ADP-ribosylation factor-like protein 6-interacting protein 6 (ARL6IP6), Homo sapiens

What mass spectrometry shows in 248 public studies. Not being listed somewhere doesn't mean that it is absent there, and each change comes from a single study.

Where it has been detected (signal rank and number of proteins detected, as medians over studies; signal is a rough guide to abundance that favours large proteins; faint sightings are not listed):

IMR-90 cells [no. 1400 of 7500 (1 study)]
skin fibroblasts [no. 1300 of 5700 (3 studies, 1200 to 3000)]
skin tumor [no. 1400 of 6500 (1 study)]
lung tumor [no. 1500 of 6800 (2 studies, 65 to 3000)]
CD8+ CAR-T cells [no. 1700 of 6400 (1 study)]
aortic endothelial cells [no. 2100 of 8600 (1 study)]
gingival fibroblasts (Homo sapiens with Human alphaherpesvirus 1) [no. 1700 of 5200 (1 study)]
brain endothelial cells [no. 2200 of 8500 (1 study)]
Merkel cell carcinoma xenograft tumor (Homo sapiens with Mus musculus) [no. 2400 of 11000 (1 study)]
iPSC-derived dopaminergic neurons [no. 2300 of 8800 (1 study)]
medulloblastoma [no. 2200 of 8200 (1 study)]
kidney endothelial cells [no. 2300 of 8500 (1 study)]
medulloblastoma tumor [no. 2200 of 8300 (1 study)]
lung endothelial cells [no. 2300 of 8500 (1 study)]
jejunal enteroids [no. 2100 of 6700 (1 study)]
CD4+ CAR-T cells [no. 1800 of 5100 (1 study)]
glioma stem cells [no. 2200 of 7000 (1 study)]
double-positive cells [no. 2000 of 5800 (1 study)]
liver endothelial cells [no. 2500 of 8400 (1 study)]
neurons [no. 2100 of 5800 (1 study)]
fibroblasts [no. 2200 of 6100 (2 studies, 1300 to 3100)]
CD4+ T cells [no. 2500 of 7700 (1 study)]
intermediate monocytes [no. 1800 of 4100 (1 study)]
articular chondrocytes [no. 2500 of 7200 (1 study)]
cardiac endothelial cells [no. 2700 of 8400 (1 study)]
peripheral blood mononuclear cells [no. 2400 of 6300 (3 studies, 1600 to 4000)]
endothelial colony forming cells [no. 2900 of 8300 (1 study)]
QBI-293 cells [no. 2600 of 7000 (1 study)]
T cells [no. 2300 of 5400 (1 study)]
blood outgrowth endothelial cells [no. 2900 of 8300 (1 study)]
skin [no. 2300 of 5200 (1 study)]
mobilized peripheral blood CD34+ cells [no. 3000 of 8300 (1 study)]
MDA-MB-231 cells [no. 3000 of 8000 (6 studies, 2900 to 5400)]
HSMM-C3 cells [no. 2200 of 4100 (1 study)]
LPS141 cells [no. 2800 of 6600 (1 study)]
prostate cancer cells [no. 3400 of 9600 (1 study)]
NCI-H2030 cells [no. 2800 of 6200 (1 study)]
MV4-11 cells [no. 3000 of 7400 (3 studies, 3000 to 5200)]
lung adenocarcinoma cells [no. 3000 of 7100 (2 studies, 2700 to 3300)]
EBC-1 cells [no. 3000 of 7100 (1 study)]
iPSC-derived astrocytes [no. 2900 of 6900 (3 studies, 980 to 3200)]
leukemic stem/progenitor cells [no. 3200 of 7800 (1 study)]
RH36 cells [no. 2300 of 4300 (1 study)]
AML cells [no. 2900 of 6000 (1 study)]
SK-MEL-2 cells [no. 3100 of 6600 (1 study)]
AC16 cells [no. 3100 of 6500 (2 studies, 2700 to 3400)]
umbilical vein endothelial cells [no. 2900 of 5600 (2 studies, 2400 to 3300)]
OMM2.3 cells [no. 2200 of 3300 (1 study)]
monocytes [no. 2400 of 3900 (1 study)]
SK-MEL-147 cells [no. 3500 of 8000 (1 study)]
lung [no. 3600 of 8300 (2 studies, 3200 to 3900)]
DLD-1 cells [no. 3700 of 8900 (3 studies, 2400 to 3900)]
esophagus [no. 2700 of 4600 (2 studies, 1400 to 3900)]
MIA PaCa-2 cells [no. 3400 of 7300 (2 studies, 2800 to 4000)]
MKL-1 cells (Homo sapiens with Merkel cell polyomavirus) [no. 2500 of 3900 (1 study)]
MCF10A cells [no. 3300 of 6800 (2 studies, 2500 to 4100)]
neural progenitor cells [no. 3200 of 6500 (2 studies, 2500 to 3900)]
DU145 cells [no. 3100 of 6000 (1 study)]
SEM cells [no. 3700 of 8100 (1 study)]
blood neutrophils [no. 2700 of 4500 (3 studies, 2300 to 2900)]
iPSC-derived macrophages [no. 3900 of 9100 (1 study)]
IGROV1 cells [no. 3000 of 5200 (1 study)]
iPSC-derived cardiomyocytes [no. 3900 of 8800 (2 studies, 3600 to 4100)]
Jurkat cells [no. 3600 of 7500 (5 studies, 2100 to 4800)]
midbrain organoids [no. 3300 of 6300 (1 study)]
telencephalic organoids [no. 3300 of 5900 (1 study)]
monocyte-derived macrophages [no. 3200 of 5800 (1 study)]
valve interstitial cells [no. 3700 of 7600 (1 study)]
K562 cells [no. 3700 of 7300 (7 studies, 2700 to 5200)]
BLM cells [no. 3800 of 7700 (1 study)]
A431 cells [no. 3900 of 8000 (2 studies, 3100 to 4700)]
jejunal mucosa [no. 3500 of 6400 (1 study)]
HepG2 cells [no. 3800 of 7500 (10 studies, middle half 3100 to 4100)]
kidney organoids [no. 2900 of 4200 (1 study)]
trophectoderm-like cells [no. 4100 of 8600 (1 study)]
KURAMOCHI cells [no. 3100 of 5100 (1 study)]
colorectal tumor [no. 4400 of 10000 (1 study)]
giant cell tumor of bone cells [no. 3700 of 7000 (1 study)]
VL-17A cells [no. 3500 of 6100 (1 study)]
MD55A3 cells [no. 3900 of 7700 (1 study)]
melanoma [no. 3600 of 6100 (2 studies, 2500 to 4600)]
A673 cells [no. 3700 of 6300 (1 study)]
iPSC-derived neurons [no. 4200 of 8100 (3 studies, 1100 to 5500)]
CaOV3 cells [no. 3300 of 5000 (1 study)]
oral squamous cell carcinoma [no. 3200 of 4600 (1 study)]
SH-SY5Y cells [no. 4300 of 8400 (7 studies, 2700 to 6400)]
U937 cells [no. 3400 of 5200 (2 studies, 1900 to 4900)]
SK-OV-3 cells [no. 3300 of 4900 (1 study)]
Panc-1 cells [no. 3900 of 6600 (2 studies, 3500 to 4200)]
HAP1 cells [no. 4000 of 7100 (7 studies, 1800 to 4600)]
EGI-1 cells [no. 3600 of 5800 (1 study)]
cerebral organoids [no. 4100 of 7200 (2 studies, 3700 to 4500)]
mesenchymal stem cells [no. 4000 of 6800 (1 study)]
HEK293 cells [no. 4100 of 7200 (19 studies, middle half 3600 to 4800)]
NCI-H1975 cells [no. 4300 of 7900 (1 study)]
PSN1 cells [no. 4600 of 8900 (1 study)]
SaOS-2 cells [no. 4100 of 7000 (1 study)]
osteosarcoma cells [no. 4100 of 7100 (1 study)]
MEG-01 cells [no. 4200 of 7400 (1 study)]
Huh7 cells [no. 4600 of 9000 (2 studies, 4500 to 4800)]
embryonic stem cells [no. 4500 of 8400 (2 studies, 3500 to 5500)]
thoracic aorta [no. 4000 of 6800 (1 study)]
BE(2)-C cells [no. 4200 of 7400 (1 study)]
SK-N-BE(2) cells [no. 4300 of 7600 (1 study)]
SW480 cells [no. 4400 of 7500 (4 studies, 2200 to 4600)]
HT-1080 cells [no. 4600 of 8200 (1 study)]
placenta barrier model [no. 4300 of 7200 (1 study)]
THP-1 cells [no. 4100 of 6400 (1 study)]
PC-3 cells [no. 4500 of 7600 (3 studies, 4200 to 5500)]
proximal tubular epithelial cells [no. 4100 of 6400 (1 study)]
bone marrow mesenchymal stem cells [no. 4300 of 7100 (1 study)]
HCT116 cells [no. 4500 of 7700 (4 studies, 3400 to 4600)]
skin organoid epidermis [no. 4300 of 7100 (1 study)]
N/TERT-1 keratinocytes [no. 4300 of 6900 (1 study)]
liver metastasis [no. 4400 of 7000 (1 study)]
HaCaT cells [no. 5000 of 9000 (2 studies, 4900 to 5000)]
H460 cells [no. 4200 of 6500 (1 study)]
MDA-MB-468 cells [no. 4300 of 6700 (1 study)]
MAST109 cells [no. 4900 of 8700 (1 study)]
metastatic pancreatic ductal adenocarcinoma tumor [no. 4400 of 7000 (1 study)]
microglia [no. 4500 of 7200 (1 study)]
HEK293 Flp-In cells [no. 4900 of 8400 (1 study)]
osteoblasts [no. 4500 of 7100 (1 study)]
OCI-Ly1 cells [no. 4800 of 7900 (1 study)]
MCF-7 cells [no. 4600 of 7300 (6 studies, 2900 to 5400)]
KCNR cells [no. 5100 of 8700 (1 study)]
induced pluripotent stem cells [no. 4800 of 7900 (7 studies, 1600 to 5700)]
iPSC-derived cardiac cells [no. 4500 of 6800 (1 study)]
A-498 cells [no. 4700 of 7400 (1 study)]
Huh7 cells (Homo sapiens with MERS coronavirus) [no. 4600 of 6900 (1 study)]
A549 cells [no. 4700 of 7300 (3 studies, 1300 to 5000)]
iPSC-derived neural cells [no. 5000 of 8300 (1 study)]
D283 Med cells [no. 5400 of 9600 (1 study)]
SW1990 cells [no. 4700 of 7000 (1 study)]
Mast97 cells [no. 5200 of 8700 (1 study)]
gastric cancer cell lines [no. 4900 of 7500 (1 study)]
embryoid bodies [no. 4900 of 7200 (1 study)]
retinal pigment epithelium [no. 4900 of 7100 (1 study)]
HEK293T cells [no. 4900 of 7100 (5 studies, 2000 to 5500)]
pancreatic tumor [no. 5100 of 7600 (1 study)]
induced neurons [no. 5300 of 8100 (2 studies, 4300 to 6300)]
1321N1 cells [no. 6200 of 11000 (1 study)]
T-REx-293 cells [no. 5700 of 8900 (1 study)]
HT-29 cells [no. 6000 of 9400 (2 studies, 5700 to 6200)]
NALM-6 cells [no. 5600 of 8100 (1 study)]
kidney tubular epithelial cells [no. 6100 of 9200 (1 study)]
ovarian tumor [no. 6200 of 8900 (1 study)]
SK-MEL-28 cells [no. 7600 of 11000 (1 study)]

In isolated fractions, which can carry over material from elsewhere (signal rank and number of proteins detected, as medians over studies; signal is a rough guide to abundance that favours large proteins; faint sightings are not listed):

IMR-90 cells, insoluble fraction [no. 860 of 7300 (1 study)]
MDA-MB-231 cells, nucleus [no. 800 of 4600 (1 study)]
foreskin fibroblasts, nucleus [no. 800 of 4500 (1 study)]
U2OS cells, chromatin [no. 800 of 3100 (1 study)]
iPSC-derived cardiac fibroblast matrix, decellularized extracellular matrix [no. 1200 of 5700 (1 study)]
glioblastoma cells, mitochondria-associated membranes [no. 2200 of 7500 (1 study)]

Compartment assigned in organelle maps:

nucleus [NCI-H1975 cells, NCI-H2009 cells, iNeurons]

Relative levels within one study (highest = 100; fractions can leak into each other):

RPMI-7951 cells 100, SK-MEL-3 cells 36, SH-4 cells 33, G-361 cells 19, down to SK-MEL-1 cells 17
Jurkat cells 100, SK-N-AS cells 87, CAL-33 cells 58, HEK293T cells 48
SNU-387 cells 100, HLF cells 46, HLE cells 43, HepG2 cells 35, down to SNU-182 cells 8
NCI-H2030 cells 100, A431 cells 95, K562 cells 79, SK-MEL-147 cells 71, down to NCI-H1975 cells 44
SNU-387 cells 100, HLF cells 47, HLE cells 44, HepG2 cells 35, down to SNU-182 cells 8
fractions of neural stem cells: nucleus 100, whole 51, cytosol 20
NOMO-1 cells 100, K562 cells 56, MOLM-16 cells 34

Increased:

human ASC/TERT1 adipose-derived mesenchymal stem cells carrying an empty vector; osteogenic induction for 14 days vs growth medium (day 0), mock control cells: 1.9-fold (n=3)
human cerebral organoids derived from stem cells; day 25 vs day 0 of differentiation: 2.3-fold (n=4)
esophageal biopsies from humans; Barrett's esophagus vs normal esophagus: 4-fold (n=5)
human HEK293T cells; MLN4924 vs DMSO in complete medium: 1.9-fold (n=4)
H9 human embryonic stem cells differentiating into induced neurons by NGN2 induction; day 2 vs day 0 of neuronal differentiation: 1.5-fold (n=2)
H9 human embryonic stem cells differentiating into induced neurons by NGN2 induction; day 6 vs day 0 of neuronal differentiation: 1.4-fold (n=2)
day-12 induced neurons derived from human H9 embryonic stem cells; Torin vs untreated, in quintuple ER-phagy receptor knockout: 1.4-fold (n=3)
human induced pluripotent stem cells differentiated into keratinocytes in culture; day 17 of differentiation vs day 0: 1.9-fold (n=5)
human KOLF2.1J iPSCs differentiated into neurons in culture; day 3 of neuronal differentiation vs undifferentiated iPSCs: 1.7-fold (n=5)
human KOLF2.1J iPSCs differentiated into neurons in culture; day 7 of neuronal differentiation vs undifferentiated iPSCs: 2.1-fold (n=5)
human Ff-I01 iPSCs differentiated into hepatocyte-like cells in 2D culture; day 4 of differentiation vs day 0 iPSCs: 4.1-fold (n=2)
human Ff-I01 iPSCs differentiated into hepatocyte-like cells in 2D culture; day 7 of differentiation vs day 0 iPSCs: 2.8-fold (n=3)
human Ff-I01 iPSCs differentiated into hepatocyte-like cells in 2D culture; day 9 of differentiation vs day 0 iPSCs: 2.9-fold (n=3)
human Ff-I01 iPSCs differentiated into hepatocyte-like cells in 2D culture; day 11 of differentiation vs day 0 iPSCs: 2.9-fold (n=3)
human MCF7 breast cancer cells; tamoxifen-resistant (TAMR) vs parental, both serum-starved and unstimulated: 1.6-fold (n=3)
primary human myotubes differentiated in culture from skeletal muscle myoblasts in serum-free medium; day 10 vs day 1 of differentiation, without IGF1: 4.9-fold (n=4)
in vitro differentiated human SGBS adipocytes; 10 µM TBBPA vs DMSO (8 days): 1.8-fold (n=4)
human U1 promonocytic cells latently infected with HIV-1; DON vs untreated: 1.4-fold (n=3)
human U1 promonocytic cells latently infected with HIV-1; DON plus prostratin vs untreated: 1.5-fold (n=3)

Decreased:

human 22Rv1 prostate cancer cells vs human RWPE-1 benign prostate epithelial cells; 22Rv1 prostate cancer cells vs benign RWPE-1 cells, both in MEM: 1.9-fold (n=3)
10-week cortical organoids differentiated from human induced pluripotent stem cells vs human induced pluripotent stem cells (UCLiOO017-A-1 line); cortical organoids (IDMA medium) vs undifferentiated iPSCs: quantified only in iPSC (n=3)
cultured human cells (FamC set); Torin plus ATR inhibitor vs Torin alone: 1.4-fold (n=4)
adipocytes differentiated in culture from stromal vascular fraction cells of human subcutaneous adipose tissue; rosiglitazone vs solvent control: 1.6-fold (n=7)
human gingival fibroblasts cultured in vitro; HSV-1 infection 36 h vs 0 h: 1.9-fold (n=3)
human gingival fibroblasts cultured in vitro; HSV-1 infection 48 h vs 0 h: 2-fold (n=3)
proliferative early-passage human IMR90 lung fibroblasts; Inflachromene (5 days) vs untreated: 1.8-fold (n=3)
proliferative early-passage human IMR90 lung fibroblasts; serum starvation (0.01% FBS, 1 day) vs complete medium: 1.7-fold (n=3)
human iPSC-derived cardiomyocytes; day 60 vs day 5 of maturation, cTnC D65A mutant: 9.7-fold (n=3)
human iPSC-derived endothelial cells vs human induced pluripotent stem cells; iPSC-derived endothelial cells (day 21) vs undifferentiated iPSCs: 2.7-fold (n=3)
human KOLF2.1J iPSCs differentiated into neurons in culture; day 21 of neuronal differentiation vs undifferentiated iPSCs: 1.5-fold (n=5)
human KOLF2.1J iPSCs differentiated into neurons in culture; day 28 of neuronal differentiation vs undifferentiated iPSCs: 1.9-fold (n=5)
human jejunal enteroids derived from adult stem cells; basal-out suspension culture vs Matrigel culture, both in differentiation medium for 6 days: 1.6-fold (n=4)
human jejunal enteroids derived from adult stem cells; apical-out suspension culture vs Matrigel culture, both in differentiation medium for 6 days: 9.3-fold (n=4)
human K562 chronic myeloid leukemia cells and their imatinib-resistant derivative ImR; imatinib-resistant ImR vs parental K562, both drug-free: 1.6-fold (n=4)
human LNCaP prostate cancer cells vs human RWPE-1 benign prostate epithelial cells; LNCaP prostate cancer cells vs benign RWPE-1 cells, both in MEM: 3.4-fold (n=3)
human LNCaP cells grown in charcoal-stripped serum medium; 10 nM R1881 vs ethanol vehicle: 2.3-fold (n=3)
human MDA-MB-231 breast cancer cells; palbociclib (7 days) vs DMSO, in serum-containing medium: 1.8-fold (n=2)
human MDA-MB-231 breast cancer cells; palbociclib (7 days) vs DMSO, serum-free medium for the last 24 h: 1.9-fold (n=3)
human MHH-ES-1 Ewing sarcoma cells with doxycycline-inducible EWSR1-FLI1 shRNA; doxycycline-induced EWSR1-FLI1 knockdown vs untreated: 2.8-fold (n=3)
primary human myotubes differentiated in culture from skeletal muscle myoblasts in serum-free medium; IGF1 supplementation vs none, day 10 of differentiation: 5.3-fold (n=4)
human PaTu-8902 pancreatic cancer cells; 5 uM brequinar (7 days) vs DMSO: 1.4-fold (n=3)
human SH-SY5Y neuroblastoma cells; differentiated vs undifferentiated, wild type: 1.6-fold (n=3)
human SH-SY5Y neuroblastoma cells; 3% FBS vs 10% FBS, both with retinoic acid for 6 days: quantified only in high RA d6 (n=3)
human SH-SY5Y neuroblastoma cells; differentiation for 10 days vs undifferentiated, wild type: 2.1-fold (n=3)
human SK-N-BE2 neuroblastoma cells; VZV infection (30 h) vs uninfected: 2-fold (n=4)
tissue-engineered human veins; reconditioning with whole blood vs decellularized: 1.4-fold (n=15)

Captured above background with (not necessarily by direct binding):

anti-HA immunoprecipitates from human HEK293 cells stably expressing GFP or HA-tagged mouse iRhom2; wild-type iRhom2-3xHA pull-down vs GFP control: quantified only in wild-type iRhom2 (n=3)
anti-FLAG pull-downs from human HEK293 cells; FLAG-SFXN4 pull-down vs control pull-down: quantified only in FLAG-SFXN4 (n=3)
probe-labelled, click-enriched proteins from human HEK293T cells overexpressing ZDHHC20; ZDHHC20(Y181G) vs wild-type ZDHHC20, both labelled with 18-Bz probe: 14-fold (n=4)
acyl-biotin exchange pull-downs from human HEK293T cells; with hydroxylamine vs without hydroxylamine: quantified only in with hydroxylamine (n=2)
click chemistry streptavidin pull-downs (hydroxylamine eluted) from human HEK293T cells; alk-16 labelling vs DMSO, both hydroxylamine eluted: quantified only in alk-16 (n=3)
anti-IgG, anti-CXXC1 and anti-SETD1 immunoprecipitations from human multiple myeloma cells; CXXC1 pull-down vs IgG control: quantified only in CXXC1 IP (n=4)
probe-labelled, click-enriched proteins from human PANC-1 cells overexpressing ZDHHC15; ZDHHC15(Y184G) vs wild-type ZDHHC15, both labelled with 20-cPr probe: 3.2-fold (n=4)
biotin-azide Neutravidin pull-downs of photo-crosslinked probe-labelled proteins from human SJSA-1 cells; OB-b3 probe (1 µM) vs null probe (20 µM): quantified only in OB-b3 probe (n=4)
biotin-azide Neutravidin pull-downs of photo-crosslinked probe-labelled proteins from human SJSA-1 cells; OP-1 probe (10 µM) vs null probe (20 µM): quantified only in OP-1 probe (n=4)
biotin-azide Neutravidin pull-downs of photo-crosslinked probe-labelled proteins from human SJSA-1 cells; PP-2 probe (5 µM) vs null probe (20 µM): quantified only in PP-2 probe (n=4)
streptavidin-type (NeutrAvidin) enrichment of probe-labelled proteins from human SJSA-1 cells; OB-b3 probe vs parent compound OB-b alone: quantified only in probe (n=4)
biotin-neutravidin enrichments of photo-crosslinked, clicked proteins from human SJSA-1 osteosarcoma cells; probe PP-2 vs parent compound without probe: quantified only in probe (n=4)

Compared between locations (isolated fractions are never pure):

Homo sapiens CD4+ T cells; membrane/organelle fraction vs cytosol, resting cells: 5.7-fold higher (n=3)
Homo sapiens foreskin fibroblasts; nuclear vs cytoplasmic fraction, mock-infected: 58-fold higher (n=3)
Homo sapiens HEK293F cells; nuclear fraction vs cytoplasmic fraction: quantified only in nucleus input (n=4)
human neural stem cells; nucleus vs cytosol: 4.5-fold higher (n=4)
Homo sapiens; ductal organoids vs exocrine tissue: quantified only in Ductal organoids (n=2)

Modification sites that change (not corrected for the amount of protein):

S2 phosphorylation (Q8N6S5): human HaCaT cells; 10% serum (10 min) vs untreated: 1.8-fold higher (n=4)
S60 phosphorylation (Q8N6S5): human A549 cells; HBSS starvation (1 h) vs fed DMEM: 2.6-fold lower (n=6)
S60 phosphorylation (Q8N6S5): human BL-2 Burkitt lymphoma cells; 30 min anti-IgM stimulation vs unstimulated, both with DMSO solvent: 2.4-fold lower (n=2)
S60 phosphorylation (Q8N6S5): human RPE-1 retinal pigment epithelial cells; DYRK1A(WT)-SFB overexpression vs parental: 1.5-fold lower (n=4)
S60 phosphorylation (Q8N6S5): human RPE-1 retinal pigment epithelial cells; kinase-dead DYRK1A(K188R)-SFB vs wild-type DYRK1A-SFB overexpression: 1.6-fold higher (n=4)
S65 phosphorylation (Q8N6S5): human A549 cells; HBSS starvation (1 h) vs fed DMEM: 2.6-fold lower (n=6)
S65 phosphorylation (Q8N6S5): human BL-2 Burkitt lymphoma cells; 30 min anti-IgM stimulation vs unstimulated, both with DMSO solvent: 2.4-fold lower (n=2)
S65 phosphorylation (Q8N6S5): human MIA PaCa-2 pancreatic cancer cells; MRTX1257 (24 h) vs DMSO: 1.6-fold lower (n=4)
S65 phosphorylation (Q8N6S5): human RPE-1 retinal pigment epithelial cells; DYRK1A(WT)-SFB overexpression vs parental: 2.1-fold lower (n=4)
S65 phosphorylation (Q8N6S5): human RPE-1 retinal pigment epithelial cells; kinase-dead DYRK1A(K188R)-SFB vs wild-type DYRK1A-SFB overexpression: 2.5-fold higher (n=4)
S65 phosphorylation (Q8N6S5): human SW-480 colorectal adenocarcinoma cells; LB-100 (4 µM, 12 h) vs untreated: 2.6-fold higher (n=4)
S80 phosphorylation (Q8N6S5): human BL-2 Burkitt lymphoma cells; 30 min anti-IgM stimulation vs unstimulated, both with DMSO solvent: 1.4-fold higher (n=2)
S80 phosphorylation (Q8N6S5): human cardiac myocytes (HCM) in culture; 10% serum (10 min) vs untreated: 2.6-fold higher (n=4)
S80 phosphorylation (Q8N6S5): human skin-derived mast cells cultured from skin; SCF (8 min) vs untreated: 2.5-fold higher (n=3)
S80 phosphorylation (Q8N6S5): human skin-derived mast cells cultured from skin; SCF (30 min) vs untreated: 3.9-fold higher (n=3)
S80 phosphorylation (Q8N6S5): human skin-derived mast cells cultured from foreskin tissue; SCF (8 min) vs untreated: 2.5-fold higher (n=3)
S80 phosphorylation (Q8N6S5): human skin-derived mast cells cultured from foreskin tissue; SCF (30 min) vs untreated: 3.9-fold higher (n=3)
T19 phosphorylation (Q8N6S5): human A549 cells; HBSS starvation (1 h) vs fed DMEM: 1.8-fold lower (n=6)
T19 phosphorylation (Q8N6S5): human cardiac myocytes (HCM) in culture; 10% serum (10 min) vs untreated: 2.2-fold higher (n=4)
T19 phosphorylation (Q8N6S5): human coronary artery endothelial cells in culture; VEGFA (5 min) vs untreated: 2.5-fold higher (n=4)
T19 phosphorylation (Q8N6S5): human coronary artery endothelial cells in culture; VEGFA (15 min) vs untreated: 4-fold higher (n=4)
T19 phosphorylation (Q8N6S5): human DLD-1 cells; 10% serum (10 min) vs untreated: 1.7-fold higher (n=4)
T19 phosphorylation (Q8N6S5): human ML-1 cells; 10% serum (10 min) vs untreated: 3.2-fold higher (n=4)
T19 phosphorylation (Q8N6S5): human OVCAR5 ovarian cancer cells; cisplatin for 24 h vs untreated, V5-CT45 cells: 2.1-fold higher (n=4)
T19 phosphorylation (Q8N6S5): human RPE-1 retinal pigment epithelial cells; DYRK1A(WT)-SFB overexpression vs parental: 2.2-fold lower (n=4)
T19 phosphorylation (Q8N6S5): human RPE-1 retinal pigment epithelial cells; kinase-dead DYRK1A(K188R)-SFB vs wild-type DYRK1A-SFB overexpression: 1.9-fold higher (n=4)
T19 phosphorylation (Q8N6S5): human SW-480 colorectal adenocarcinoma cells; LB-100 (4 µM, 12 h) vs untreated: 2.1-fold higher (n=4)